== cwf20 (Pre-mRNA-splicing factor cwf20) in Schizosaccharomyces pombe ==

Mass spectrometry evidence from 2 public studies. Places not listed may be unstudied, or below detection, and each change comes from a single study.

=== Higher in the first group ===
- phosphate-free medium for 4 h vs before starvation [Schizosaccharomyces pombe whole-cell lysates]: 1.4×
- phosphate-free medium for 8 h vs before starvation [Schizosaccharomyces pombe whole-cell lysates]: 1.5×
- phosphate-free medium for 12 h vs before starvation [Schizosaccharomyces pombe whole-cell lysates]: 1.5×
- phosphate-free medium for 24 h vs before starvation [Schizosaccharomyces pombe whole-cell lysates]: 1.6×

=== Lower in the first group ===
- phosphate starvation for 12 h vs phosphate-replete medium [culture medium of Schizosaccharomyces pombe cells grown in defined synthetic medium for 12 h]: 1.6× (n=3)